## ZEAMMB73_Zm00001d031891 (Peptidase M1 family protein) in Zea mays

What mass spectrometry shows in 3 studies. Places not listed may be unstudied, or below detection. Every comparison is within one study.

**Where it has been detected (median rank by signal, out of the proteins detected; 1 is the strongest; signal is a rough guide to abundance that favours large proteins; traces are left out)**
- leaf; no. 830 of 1700 (1 study)
- root; no. 1000 of 2200 (1 study)

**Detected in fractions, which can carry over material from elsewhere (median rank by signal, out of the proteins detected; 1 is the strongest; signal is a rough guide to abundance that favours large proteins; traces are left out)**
- leaf, depleted of abundant proteins; no. 440 of 2100 (1 study)

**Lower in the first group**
- water stress vs well-watered [leaves of drought-tolerant popcorn inbred line L71 (Zea mays var. everta)]: 2x (n=3)